**purba, Purine-rich element-binding protein Ba, Danio rerio**

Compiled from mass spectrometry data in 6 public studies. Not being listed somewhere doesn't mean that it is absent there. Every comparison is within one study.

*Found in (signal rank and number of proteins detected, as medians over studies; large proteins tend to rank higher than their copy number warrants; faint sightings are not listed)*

ventricle: no. 840 of 5000 (1 study)
atrium: no. 860 of 5300 (1 study)
larval trunk: no. 950 of 5700 (1 study)
PAC2 cells: no. 1000 of 6400 (1 study)
embryo: no. 1200 of 3800 (1 study)
sperm: no. 2400 of 4700 (1 study)
eye: no. 1800 of 2700 (1 study)